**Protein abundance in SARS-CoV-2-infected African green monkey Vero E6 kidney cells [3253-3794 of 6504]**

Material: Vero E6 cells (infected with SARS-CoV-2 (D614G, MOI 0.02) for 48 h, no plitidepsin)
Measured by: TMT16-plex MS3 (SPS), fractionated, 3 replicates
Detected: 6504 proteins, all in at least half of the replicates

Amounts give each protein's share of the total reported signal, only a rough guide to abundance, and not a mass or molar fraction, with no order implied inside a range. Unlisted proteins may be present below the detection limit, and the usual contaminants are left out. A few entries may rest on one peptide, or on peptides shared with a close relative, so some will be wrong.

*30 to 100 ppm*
Angio-associated migratory cell protein (AAMP) from Pongo abelii; Tyrosine-protein kinase ABL2 (ABL2); BRISC complex subunit Abraxas 2 (ABRAXAS2); Ankyrin repeat and BTB/POZ domain-containing protein 2 (ABTB2); Very long-chain specific acyl-CoA dehydrogenase, mitochondrial (ACADVL); Actin-related protein 10 (ACTR10); Actin-related protein 8 (ACTR8); Disintegrin and metalloproteinase domain-containing protein 17 (ADAM17); Disintegrin and metalloproteinase domain-containing protein 9 (ADAM9); Gamma-adducin (ADD3); Adhesion G-protein coupled receptor G6 (ADGRG6); Aldo-keto reductase family 1 member B10 (AKR1B10); RAC-gamma serine/threonine-protein kinase (AKT3); Cytosolic 10-formyltetrahydrofolate dehydrogenase (ALDH1L1) from Pongo abelii; RNA demethylase ALKBH5 (ALKBH5); Angiomotin-like protein 2 (AMOTL2); Ankyrin repeat domain-containing protein 13A (ANKRD13A); Annexin A8-like protein 1 (ANXA8L1); AP-1 complex subunit gamma-like 2 (AP1G2); AP-3 complex subunit sigma-2 (AP3S2); AP-4 complex subunit beta-1 (AP4B1); Amyloid protein-binding protein 2 (APPBP2); Serine/threonine-protein kinase A-Raf (ARAF); Arfaptin-2 (ARFIP2); Rho GTPase-activating protein 6 (ARHGAP6); ADP-ribosylation factor-like protein 5B (ARL5B); ADP-ribosylation factor-like protein 6-interacting protein 4 (ARL6IP4); Armadillo repeat-containing protein 1 (ARMC1).
Arpin (ARPIN); Beta-arrestin-1 (ARRB1); Splicing regulator ARVCF (ARVCF); Arf-GAP with SH3 domain, ANK repeat and PH domain-containing protein 2 (ASAP2); Cyclic AMP-dependent transcription factor ATF-7 (ATF7) from Pongo abelii; Ubiquitin-like modifier-activating enzyme ATG7 (ATG7); ATP synthase F(1) complex subunit delta, mitochondrial (ATP5F1D); Renin receptor (ATP6AP2); Probable phospholipid-transporting ATPase IIB (ATP9B); ATP synthase mitochondrial F1 complex assembly factor 1 (ATPAF1); Serine/threonine-protein kinase ATR (ATR); Ubiquitin carboxyl-terminal hydrolase BAP1 (BAP1); Basal cell adhesion molecule (BCAM); B-cell receptor-associated protein 29 (BCAP29); BRCA2 and CDKN1A-interacting protein (BCCIP); BET1 homolog (BET1); Biogenesis of lysosome-related organelles complex 1 subunit 5 (BLOC1S5); Bromodomain-containing protein 1 (BRD1); Ribosome biogenesis protein BRX1 homolog (BRIX1); BSD domain-containing protein 1 (BSDC1); Transcription factor BTF3 homolog 4 (BTF3L4); Ashwin (C2orf49); Calcium-regulated heat-stable protein 1 (CARHSP1); Cysteine--tRNA ligase, cytoplasmic (CARS1) from Macaca fascicularis; Cysteine--tRNA ligase, cytoplasmic (CARS1); Caspase-8 (CASP8); E3 ubiquitin-protein ligase CBL (CBL); E3 ubiquitin-protein ligase CBL-B (CBLB).
E3 SUMO-protein ligase CBX4 (CBX4); Coiled-coil domain-containing protein 102A (CCDC102A); Coiled-coil domain-containing protein 12 (CCDC12); Coiled-coil domain-containing protein 9 (CCDC9); Coiled-coil domain-containing protein 90B, mitochondrial (CCDC90B); Cell division cycle-associated protein 3 (CDCA3); Cyclin-dependent kinase 16 (CDK16); Threonylcarbamoyladenosine tRNA methylthiotransferase (CDKAL1); Chromodomain Y-like protein (CDYL); Centromere-associated protein E (CENPE); Centrosomal protein of 112 kDa (CEP112); Cilia- and flagella-associated protein 20 (CFAP20); Cilia- and flagella-associated protein 298 (CFAP298); Craniofacial development protein 1 (CFDP1); Coiled-coil-helix-coiled-coil-helix domain-containing protein 5 (CHCHD5); Chromodomain-helicase-DNA-binding protein 7 (CHD7); Chitinase domain-containing protein 1 (CHID1); Choline kinase alpha (CHKA); Choline/ethanolamine kinase (CHKB); Charged multivesicular body protein 2b (CHMP2B); Charged multivesicular body protein 5 (CHMP5); Cold-inducible RNA-binding protein (CIRBP); Chloride intracellular channel protein 6 (CLIC6); Dual specificity protein kinase CLK3 (CLK3); Protein cornichon homolog 4 (CNIH4); Metal transporter CNNM4 (CNNM4); CCR4-NOT transcription complex subunit 2 (CNOT2); Conserved oligomeric Golgi complex subunit 8 (COG8).
COMM domain-containing protein 9 (COMMD9); Ubiquinone biosynthesis monooxygenase COQ6, mitochondrial (COQ6); Cytochrome c oxidase assembly protein COX20, mitochondrial (COX20); Carnitine O-acetyltransferase (CRAT); Protein disulfide isomerase CRELD1 (CRELD1); Lambda-crystallin homolog (CRYL1) from Pongo abelii; Cystatin-C (CST3) from Macaca mulatta; Cleavage stimulation factor subunit 3 (CSTF3); RNA polymerase II subunit A C-terminal domain phosphatase (CTDP1); Lysosomal protective protein (CTSA); Cathepsin Z (CTSZ); Spliceosome-associated protein CWC15 homolog (CWC15); NADH-cytochrome b5 reductase 3 (CYB5R3); Dolichyl-diphosphooligosaccharide--protein glycosyltransferase subunit DAD1 (DAD1); Diacylglycerol lipase-beta (DAGLB); Dephospho-CoA kinase domain-containing protein (DCAKD); mRNA-decapping enzyme 1A (DCP1A); Protein DDI1 homolog 2 (DDI2); ATP-dependent RNA helicase DDX55 (DDX55); DENN domain-containing protein 2B (DENND2B); Deoxyribose-phosphate aldolase (DERA); DNA fragmentation factor subunit alpha (DFFA); Dihydroorotate dehydrogenase (quinone), mitochondrial (DHODH) from Pongo abelii; Deoxyhypusine synthase (DHPS); Dehydrogenase/reductase SDR family member 13 (DHRS13); Probable ATP-dependent RNA helicase DHX35 (DHX35) from Pongo abelii; Probable ATP-dependent RNA helicase DHX37 (DHX37); Dimethyladenosine transferase (DIMT1).
Auxilin (DNAJC6); Dedicator of cytokinesis protein 8 (DOCK8); Dipeptidyl peptidase 2 (DPP7); Desmoglein-2 (DSG2); Segment polarity protein dishevelled homolog DVL-2 (DVL2); Cytoplasmic dynein 2 intermediate chain 2 (DYNC2I2); Dynein light chain 2, cytoplasmic (DYNLL2); Protein ecdysoneless homolog (ECD); Enoyl-CoA hydratase domain-containing protein 3, mitochondrial (ECHDC3); Proteasome adapter and scaffold protein ECM29 (ECPAS); Evolutionarily conserved signaling intermediate in Toll pathway, mitochondrial (ECSIT) from Macaca fascicularis; Protein ECT2 (ECT2); EH domain-binding protein 1 (EHBP1); Probable RNA-binding protein EIF1AD (EIF1AD); Interferon-induced, double-stranded RNA-activated protein kinase (EIF2AK2); Eukaryotic translation initiation factor 2D (EIF2D); ELMO domain-containing protein 2 (ELMOD2); Cytosolic endo-beta-N-acetylglucosaminidase (ENGASE); Bis(5'-adenosyl)-triphosphatase ENPP4 (ENPP4); EGF domain-specific O-linked N-acetylglucosamine transferase (EOGT); Mammalian ependymin-related protein 1 (EPDR1) from Macaca fascicularis; EPM2A-interacting protein 1 (EPM2AIP1); GTPase Era, mitochondrial (ERAL1); DNA repair endonuclease XPF (ERCC4); Endoplasmic reticulum lectin 1 (ERLEC1); EVI5-like protein (EVI5L); Exonuclease 3'-5' domain-containing protein 2 (EXD2); Exocyst complex component 6 (EXOC6).
Exosome complex component CSL4 (EXOSC1); Exosome complex component MTR3 (EXOSC6); Junctional adhesion molecule A (F11R); Fumarylacetoacetase (FAH); Protein FAM3A (FAM3A); Fatty acyl-CoA reductase 1 (FAR1); Phenylalanine--tRNA ligase, mitochondrial (FARS2); F-box only protein 11 (FBXO11); F-BAR and double SH3 domains protein 1 (FCHSD1); Tyrosine-protein kinase Fer (FER); FERRY endosomal RAB5 effector complex subunit 3 (FERRY3); FYVE, RhoGEF and PH domain-containing protein 4 (FGD4); Leucine-rich repeat transmembrane protein FLRT3 (FLRT3); Protein farnesyltransferase/geranylgeranyltransferase type-1 subunit alpha (FNTA); Protein farnesyltransferase subunit beta (FNTB); Follistatin-related protein 1 (FSTL1); Large ribosomal subunit protein mL64 (GADD45GIP1) from Chlorocebus sabaeus; Guanidinoacetate N-methyltransferase (GAMT); Granule associated Rac and RHOG effector protein 1 (GARRE1); Transcriptional repressor p66-alpha (GATAD2A); 2-amino-3-ketobutyrate coenzyme A ligase, mitochondrial (GCAT); Ribosome-releasing factor 2, mitochondrial (GFM2); ADP-ribosylation factor-binding protein GGA1 (GGA1); Glycerol kinase 3 (GK3/GK); Guanine nucleotide-binding protein G(I)/G(S)/G(T) subunit beta-2 (GNB2); Guanine nucleotide-binding protein G(I)/G(S)/G(O) subunit gamma-10 (GNG10); Protein GOLM2 (GOLM2); Glycogen synthase kinase-3 alpha (GSK3A).
Glutathione reductase, mitochondrial (GSR); Glutathione S-transferase kappa 1 (GSTK1); General transcription factor IIH subunit 1 (GTF2H1); General transcription factor IIH subunit 3 (GTF2H3); General transcription factor 3C polypeptide 2 (GTF3C2) from Pongo abelii; GTP-binding protein 10 (GTPBP10); Glycogen [starch] synthase, muscle (GYS1) from Macaca mulatta; GDNF-inducible zinc finger protein 1 (GZF1); 2-hydroxyacyl-CoA lyase 1 (HACL1); Hydroxyacylglutathione hydrolase, mitochondrial (HAGH); HAUS augmin-like complex subunit 3 (HAUS3); Hemoglobin subunit beta (HBB) from Ateles geoffroyi; Histone deacetylase 7 (HDAC7); Haloacid dehalogenase-like hydrolase domain-containing protein 3 (HDHD3); DNA helicase B (HELB); Probable E3 ubiquitin-protein ligase HERC1 (HERC1); Hepatocyte growth factor activator serine protease (HGFAC); Heme oxygenase 2 (HMOX2) from Macaca fascicularis; Homer protein homolog 3 (HOMER3); Protein Hook homolog 2 (HOOK2); 3-keto-steroid reductase/17-beta-hydroxysteroid dehydrogenase 7 (HSD17B7); (3R)-3-hydroxyacyl-CoA dehydrogenase (HSD17B8); Heat shock factor protein 1 (HSF1); Heat shock 70 kDa protein 12A (HSPA12A); Heat shock 70 kDa protein 14 (HSPA14) from Macaca fascicularis; Isoleucine--tRNA ligase, mitochondrial (IARS2); NF-kappa-B essential modulator (IKBKG); Inosine-5'-monophosphate dehydrogenase 1 (IMPDH1).
Inhibin beta A chain (INHBA); Importin-13 (IPO13); Ras GTPase-activating-like protein IQGAP2 (IQGAP2); Interleukin-1 receptor-associated kinase 1 (IRAK1); Inositol-3-phosphate synthase 1 (ISYNA1) from Macaca fascicularis; Integrin alpha-1 (ITGA1); Integrin alpha-5 (ITGA5); Inosine triphosphate pyrophosphatase (ITPA); Protein IWS1 homolog (IWS1); Probable JmjC domain-containing histone demethylation protein 2C (JMJD1C); Kazrin (KAZN); Kelch repeat and BTB domain-containing protein 11 (KBTBD11); Lysine-specific demethylase 2A (KDM2A); 3-ketodihydrosphingosine reductase (KDSR); Kinesin-like protein KIF22 (KIF22); Kinesin-like protein KIFC1 (KIFC1); Kelch-like protein 26 (KLHL26); GTPase KRas (KRAS); Protein KRI1 homolog (KRI1); Trans-3-hydroxy-L-proline dehydratase (L3HYPDH); Laminin subunit alpha-4 (LAMA4); Lysosome-associated membrane glycoprotein 1 (LAMP1); LIM domain and actin-binding protein 1 (LIMA1); Serine/threonine-protein kinase LMTK2 (LMTK2); Lysophosphatidylcholine acyltransferase 1 (LPCAT1); Leucine-rich repeat and calponin homology domain-containing protein 2 (LRCH2); Leucine-rich repeat and calponin homology domain-containing protein 4 (LRCH4); Leucine-rich repeat-containing protein 1 (LRRC1).
Leucine-rich repeat-containing protein 41 (LRRC41); Leucine-rich repeat and WD repeat-containing protein 1 (LRWD1); Protein LSM14 homolog A (LSM14A) from Pongo abelii; U6 snRNA-associated Sm-like protein LSm4 (LSM4); U6 snRNA-associated Sm-like protein LSm7 (LSM7); Tyrosine-protein kinase Lyn (LYN); LYR motif-containing protein 4 (LYRM4); Mitotic spindle assembly checkpoint protein MAD2A (MAD2L1); Mastermind-like protein 1 (MAML1); Beta-mannosidase (MANBA); Dual specificity mitogen-activated protein kinase kinase 7 (MAP2K7); Mitogen-activated protein kinase kinase kinase 4 (MAP3K4); Mitogen-activated protein kinase kinase kinase kinase 3 (MAP4K3); MAP7 domain-containing protein 3 (MAP7D3); Mitogen-activated protein kinase 3 (MAPK3); Microtubule-associated protein RP/EB family member 2 (MAPRE2); Mediator of RNA polymerase II transcription subunit 14 (MED14); Mediator of RNA polymerase II transcription subunit 15 (MED15); Mediator of RNA polymerase II transcription subunit 18 (MED18); Mediator of RNA polymerase II transcription subunit 29 (MED29); Mediator of RNA polymerase II transcription subunit 8 (MED8); Menin (MEN1); N(6)-adenosine-methyltransferase non-catalytic subunit METTL14 (METTL14); tRNA N(3)-cytidine methyltransferase METTL2B (METTL2B); Microfibrillar-associated protein 1 (MFAP1); Alpha-1,3-mannosyl-glycoprotein 4-beta-N-acetylglucosaminyltransferase B (MGAT4B); Mitochondrial genome maintenance exonuclease 1 (MGME1); Melanoma inhibitory activity protein 2 (MIA2).
[F-actin]-monooxygenase MICAL1 (MICAL1); Misshapen-like kinase 1 (MINK1); Myeloid leukemia factor 1 (MLF1) from Pongo abelii; Target of rapamycin complex subunit LST8 (MLST8); MORC family CW-type zinc finger protein 3 (MORC3); Large ribosomal subunit protein bL17m (MRPL17); Large ribosomal subunit protein bL32m (MRPL32); Large ribosomal subunit protein uL4m (MRPL4); Large ribosomal subunit protein mL40 (MRPL40); Large ribosomal subunit protein mL43 (MRPL43); Large ribosomal subunit protein mL63 (MRPL57); Large ribosomal subunit protein mL62 (MRPL58); Large ribosomal subunit protein bL9m (MRPL9); Small ribosomal subunit protein uS3m (MRPS24); Small ribosomal subunit protein uS7m (MRPS7); Ribosome-recycling factor, mitochondrial (MRRF); Magnesium transporter MRS2 homolog, mitochondrial (MRS2) from Macaca fascicularis; Myocardin-related transcription factor A (MRTFA); DNA mismatch repair protein Msh3 (MSH3); Methionine-R-sulfoxide reductase B3 (MSRB3); Microtubule cross-linking factor 1 (MTCL1); Myotubularin-related protein 10 (MTMR10); Myotubularin-related protein 12 (MTMR12); Phosphatidylinositol-3,5-bisphosphate 3-phosphatase MTMR2 (MTMR2); Poly(A) RNA polymerase, mitochondrial (MTPAP); Metaxin-2 (MTX2); Diphosphomevalonate decarboxylase (MVD); Matrix-remodeling-associated protein 7 (MXRA7).
Myosin light chain 6B (MYL6B); N-alpha-acetyltransferase 30 (NAA30); N-alpha-acetyltransferase 38, NatC auxiliary subunit (NAA38); Neurobeachin-like protein 2 (NBEAL2); Neutral cholesterol ester hydrolase 1 (NCEH1); Cytoplasmic protein NCK2 (NCK2); Nicastrin (NCSTN); Nuclear distribution protein nudE homolog 1 (NDE1); NADH dehydrogenase [ubiquinone] 1 alpha subcomplex subunit 10, mitochondrial (NDUFA10) from Gorilla gorilla; NADH dehydrogenase [ubiquinone] 1 alpha subcomplex subunit 13 (NDUFA13) from Gorilla gorilla; Cytochrome c oxidase subunit NDUFA4 (NDUFA4) from Macaca mulatta; NADH dehydrogenase [ubiquinone] 1 alpha subcomplex assembly factor 2 (NDUFAF2); NADH dehydrogenase [ubiquinone] 1 beta subcomplex subunit 9 (NDUFB9) from Gorilla gorilla; Adaptin ear-binding coat-associated protein 2 (NECAP2); Nectin-2 (NECTIN2); Protein NEDD1 (NEDD1); NFU1 iron-sulfur cluster scaffold homolog, mitochondrial (NFU1); 60S ribosome subunit biogenesis protein NIP7 homolog (NIP7); Protein NipSnap homolog 1 (NIPSNAP1); Deaminated glutathione amidase (NIT1); Nucleoside diphosphate kinase 3 (NME3); Carboxyl-terminal PDZ ligand of neuronal nitric oxide synthase protein (NOS1AP); Nurim (NRM); Ribosome biogenesis protein NSA2 homolog (NSA2); Protein FAN (NSMAF); Non-structural maintenance of chromosomes element 1 homolog (NSMCE1); Nucleoporin NUP35 (NUP35); Nucleoredoxin (NXN).
Prolyl 3-hydroxylase OGFOD1 (OGFOD1) from Pongo abelii; Origin recognition complex subunit 4 (ORC4); Protein OS-9 (OS9); Oxidoreductase NAD-binding domain-containing protein 1 (OXNAD1); Phosphoprotein associated with glycosphingolipid-enriched microdomains 1 (PAG1); Paralemmin-1 (PALM); PAN2-PAN3 deadenylation complex subunit PAN3 (PAN3); Pantothenate kinase 2, mitochondrial (PANK2); Poly(A) polymerase gamma (PAPOLG); Probable proline--tRNA ligase, mitochondrial (PARS2); Beta-parvin (PARVB); Paired box protein Pax-6 (PAX6); PAX-interacting protein 1 (PAXIP1); Poly(rC)-binding protein 3 (PCBP3); Phosducin-like protein 3 (PDCL3); Myomegalin (PDE4DIP); Inactive tyrosine-protein kinase PEAK1 (PEAK1); Peroxisomal membrane protein PEX16 (PEX16); Prefoldin subunit 6 (PFDN6); ATP-dependent 6-phosphofructokinase, platelet type (PFKP); Phosphopentomutase (PGM2) from Pongo abelii; Phosphopentomutase (PGM2); Membrane-associated progesterone receptor component 2 (PGRMC2); 5-phosphohydroxy-L-lysine phospho-lyase (PHYKPL); GPI-anchor transamidase (PIGK); Phosphatidylinositol 4,5-bisphosphate 3-kinase catalytic subunit beta isoform (PIK3CB); Phosphatidylinositol 5-phosphate 4-kinase type-2 alpha (PIP4K2A); Plakophilin-4 (PKP4).
Secretory phospholipase A2 receptor (PLA2R1) from Pongo abelii; Pleckstrin homology domain-containing family F member 2 (PLEKHF2); Perilipin-3 (PLIN3) from Pongo abelii; Procollagen-lysine,2-oxoglutarate 5-dioxygenase 2 (PLOD2); Plexin-D1 (PLXND1); PMS1 protein homolog 1 (PMS1); Pogo transposable element with KRAB domain (POGK); DNA-directed RNA polymerase II subunit RPB3 (POLR2C); DNA-directed RNA polymerase II subunit RPB7 (POLR2G); DNA-directed RNA polymerase II subunit RPB11-b2 (POLR2J3); DNA-directed RNA polymerase III subunit RPC2 (POLR3B); DNA-directed RNA polymerase III subunit RPC3 (POLR3C); Nuclear envelope pore membrane protein POM 121C (POM121C); Protein O-linked-mannose beta-1,2-N-acetylglucosaminyltransferase 1 (POMGNT1); Peptidyl-prolyl cis-trans isomerase E (PPIE); Protein phosphatase 1F (PPM1F); Protein phosphatase 1 regulatory subunit 37 (PPP1R37); Serine/threonine-protein phosphatase 2A 65 kDa regulatory subunit A beta isoform (PPP2R1B); Serine/threonine-protein phosphatase 2A regulatory subunit B'' subunit alpha (PPP2R3A); Pre-mRNA-splicing factor 18 (PRPF18); Ribose-phosphate pyrophosphokinase 1 (PRPS1); Ribose-phosphate pyrophosphokinase 2 (PRPS2); 26S proteasome non-ATPase regulatory subunit 10 (PSMD10); Prostaglandin reductase 2 (PTGR2) from Pongo abelii; Peptidyl-tRNA hydrolase 2, mitochondrial (PTRH2); Pumilio homolog 2 (PUM2); Transcriptional regulator protein Pur-beta (PURB); Glycogen phosphorylase, liver form (PYGL).
Partner of Y14 and mago (PYM1); Transcriptional regulator QRICH1 (QRICH1); Glutamine and serine-rich protein 1 (QSER1); Queuine tRNA-ribosyltransferase catalytic subunit 1 (QTRT1); Ras-related protein Rab-22A (RAB22A); Ras-related protein Rab-2B (RAB2B); Ras-related protein Rab-33B (RAB33B); Ras-related protein Rab-43 (RAB43); Ras-related protein Rab-4A (RAB4A); Ras-related protein Rab-6A (RAB6A); Ras-related protein Rab-8A (RAB8A); Ras-related protein Rab-8B (RAB8B); Ras-related protein Rab-9A (RAB9A); Rab-like protein 6 (RABL6); Ran-binding protein 10 (RANBP10); Ran-binding protein 9 (RANBP9); Ras-related protein Rap-2b (RAP2B); Ras GTPase-activating protein nGAP (RASAL2); Ribonucleoprotein PTB-binding 2 (RAVER2); Retinoblastoma-binding protein 5 (RBBP5); Ribokinase (RBKS); RNA-binding motif, single-stranded-interacting protein 2 (RBMS2); RNA-binding motif protein, X-linked 2 (RBMX2); RNA binding motif protein, X-linked-like-1 (RBMXL1); Recombining binding protein suppressor of hairless (RBPJ); Retinol dehydrogenase 14 (RDH14); ATP-dependent DNA helicase Q5 (RECQL5); Receptor expression-enhancing protein 4 (REEP4).
Reticulophagy regulator 3 (RETREG3); All-trans-retinol 13,14-reductase (RETSAT) from Macaca fascicularis; MHC class II regulatory factor RFX1 (RFX1); E3 ubiquitin-protein ligase RING1 (RING1); Rho family-interacting cell polarization regulator 1 (RIPOR1); Regulator of microtubule dynamics protein 1 (RMDN1); Retinitis pigmentosa 9 protein (RP9); Replication protein A 14 kDa subunit (RPA3); RNA polymerase II-associated protein 1 (RPAP1); Large ribosomal subunit protein uL4 (RPL4); Ribosomal protein uL30-like (RPL7L1); Regulation of nuclear pre-mRNA domain-containing protein 2 (RPRD2); Pseudouridylate synthase RPUSD2 (RPUSD2); Ribosomal RNA-processing protein 7 homolog A (RRP7A); Lysine-specific demethylase RSBN1L (RSBN1L); Protein S100-A1 (S100A1); Protein SAAL1 (SAAL1); Protein Smaug homolog 2 (SAMD4B); Thialysine N-epsilon-acetyltransferase (SAT2); Protein SCAI (SCAI); Protein SCO1 homolog, mitochondrial (SCO1); Syntenin-1 (SDCBP); Stromal cell-derived factor 2 (SDF2); SEC14-like protein 2 (SEC14L2); Protein transport protein Sec24A (SEC24A); Protein sel-1 homolog 3 (SEL1L3); Histone-lysine N-methyltransferase SETDB1 (SETDB1); Histone-lysine N-methyltransferase SETMAR (SETMAR).
14-3-3 protein sigma (SFN); Sideroflexin-4 (SFXN4); SAGA-associated factor 29 (SGF29); Sphingosine-1-phosphate phosphatase 1 (SGPP1); Suppressor of IKBKE 1 (SIKE1); Signal-induced proliferation-associated protein 1 (SIPA1); SLAIN motif-containing protein 2 (SLAIN2); Solute carrier family 12 member 6 (SLC12A6); Neutral amino acid transporter A (SLC1A4); Neutral amino acid transporter B(0) (SLC1A5); Mitochondrial ornithine transporter 1 (SLC25A15); Mitochondrial thiamine pyrophosphate carrier (SLC25A19); Long-chain fatty acid transport protein 1 (SLC27A1); Proton-coupled zinc antiporter SLC30A1 (SLC30A1) from Macaca fascicularis; Acetyl-coenzyme A transporter 1 (SLC33A1); Zinc transporter ZIP10 (SLC39A10); Metal cation symporter ZIP14 (SLC39A14); Sodium-dependent multivitamin transporter (SLC5A6); Slit homolog 2 protein (SLIT2); SWI/SNF-related matrix-associated actin-dependent regulator of chromatin subfamily A member 2 (SMARCA2); SWI/SNF-related matrix-associated actin-dependent regulator of chromatin subfamily B member 1 (SMARCB1); SWI/SNF-related matrix-associated actin-dependent regulator of chromatin subfamily D member 1 (SMARCD1); Survival motor neuron protein (SMN1) from Macaca fascicularis; SNARE-associated protein Snapin (SNAPIN); Sorting nexin-12 (SNX12); Sorting nexin-29 (SNX29); Sorting nexin-9 (SNX9); Transcription factor Sp3 (SP3).
Sphingosine-1-phosphate transporter SPNS2 (SPNS2); SPRY domain-containing protein 4 (SPRYD4); Protein SPT2 homolog (SPTY2D1); Splicing regulatory glutamine/lysine-rich protein 1 (SREK1); Translocon-associated protein subunit alpha (SSR1); AMSH-like protease (STAMBPL1); Metalloreductase STEAP3 (STEAP3); Serine/threonine-protein kinase 25 (STK25); Serine/threonine-protein kinase 26 (STK26); Syntaxin-12 (STX12); Syntaxin-17 (STX17); Syntaxin-7 (STX7); Syntaxin-binding protein 5 (STXBP5); Surfeit locus protein 6 (SURF6); E3 ubiquitin-protein ligase synoviolin (SYVN1); TGF-beta-activated kinase 1 and MAP3K7-binding protein 1 (TAB1); Transforming acidic coiled-coil-containing protein 1 (TACC1); Transcription initiation factor TFIID subunit 5 (TAF5); Protein TANC2 (TANC2); Antigen peptide transporter 1 (TAP1) from Gorilla gorilla; Tax1-binding protein 3 (TAX1BP3); TBC1 domain family member 10B (TBC1D10B); TBC1 domain family member 17 (TBC1D17); Transcription factor 20 (TCF20); Teneurin-3 (TENM3); Telomeric repeat-binding factor 2-interacting protein 1 (TERF2IP) from Macaca fascicularis; Alpha-globin transcription factor CP2 (TFCP2); Thymocyte nuclear protein 1 (THYN1).
Cytotoxic granule associated RNA binding protein TIA1 (TIA1); Mitochondrial import inner membrane translocase subunit Tim23 (TIMM23); Tight junction protein ZO-3 (TJP3); TLC domain-containing protein 3A (TLCD3A); Trimethyllysine dioxygenase, mitochondrial (TMLHE); Target of EGR1 protein 1 (TOE1); Toll-interacting protein (TOLLIP); Tonsoku-like protein (TONSL); DNA topoisomerase 3-beta-1 (TOP3B); Transformer-2 protein homolog alpha (TRA2A); TNF receptor-associated factor 6 (TRAF6) from Cercocebus atys; TRAF-type zinc finger domain-containing protein 1 (TRAFD1) from Macaca fascicularis; E3 ubiquitin-protein ligase TRIM32 (TRIM32); Tripartite motif-containing protein 5 (TRIM5) from Chlorocebus sabaeus; Activating signal cointegrator 1 (TRIP4); tRNA dimethylallyltransferase (TRIT1); Multifunctional methyltransferase subunit TRM112-like protein (TRMT112); tRNA (adenine(58)-N(1))-methyltransferase catalytic subunit TRMT61A (TRMT61A); Tetratricopeptide repeat protein 39A (TTC39A); Tetratricopeptide repeat protein 7B (TTC7B); Gamma-tubulin complex component 4 (TUBGCP4); Terminal uridylyltransferase 7 (TUT7); Thioredoxin domain-containing protein 12 (TXNDC12); Thioredoxin domain-containing protein 17 (TXNDC17); Thioredoxin reductase 2, mitochondrial (TXNRD2); Ubiquitin-ribosomal protein eL40 fusion protein (UBA52); Ubiquitin-conjugating enzyme E2 R2 (UBE2R2); Ubiquilin-4 (UBQLN4).
UBX domain-containing protein 4 (UBXN4); UBX domain-containing protein 6 (UBXN6); Ubiquitin-fold modifier-conjugating enzyme 1 (UFC1); BRCA1-A complex subunit RAP80 (UIMC1); Netrin receptor UNC5D (UNC5D); Ubiquinol-cytochrome c reductase complex assembly factor 1 (UQCC1); Uroporphyrinogen decarboxylase (UROD); Ubiquitin carboxyl-terminal hydrolase 19 (USP19); Vesicle-associated membrane protein 7 (VAMP7); Vitamin K epoxide reductase complex subunit 1-like protein 1 (VKORC1L1); Vacuole membrane protein 1 (VMP1) from Pongo abelii; Vacuolar protein-sorting-associated protein 25 (VPS25); Vacuolar protein sorting-associated protein 8 homolog (VPS8); Vacuolar protein sorting-associated protein VTA1 homolog (VTA1); WW domain-containing adapter protein with coiled-coil (WAC); WASH complex subunit 2A (WASHC2A); WD repeat-containing protein 13 (WDR13); tRNA (guanine-N(7)-)-methyltransferase non-catalytic subunit WDR4 (WDR4); tRNA (34-2'-O)-methyltransferase regulator WDR6 (WDR6); WD repeat-containing protein 7 (WDR7); ATPase WRNIP1 (WRNIP1); Tyrosine--tRNA ligase, mitochondrial (YARS2); Splicing factor YJU2 (YJU2); Zinc finger CCCH-type antiviral protein 1 (ZC3HAV1); Zinc finger CCHC domain-containing protein 9 (ZCCHC9); Palmitoyltransferase ZDHHC13 (ZDHHC13) from Macaca fascicularis; E3 ubiquitin-protein ligase ZFP91 (ZFP91); Zinc finger FYVE domain-containing protein 26 (ZFYVE26).
Zinc finger CCCH-type with G patch domain-containing protein (ZGPAT); Zinc fingers and homeoboxes protein 2 (ZHX2); Zinc finger MYM-type protein 3 (ZMYM3); MYND-type zinc finger-containing chromatin reader ZMYND8 (ZMYND8); DBIRD complex subunit ZNF326 (ZNF326) from Pongo abelii; Zinc finger protein 618 (ZNF618); Cytoplasmic 60S subunit biogenesis factor ZNF622 (ZNF622).

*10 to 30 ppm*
Ubiquitin-like-conjugating enzyme ATG3 (ATG3) from Homo sapiens; Dyslexia-associated protein KIAA0319-like protein (KIAA0319L) from Homo sapiens; Na(+)/H(+) exchange regulatory cofactor NHE-RF3 (PDZK1) from Pongo abelii.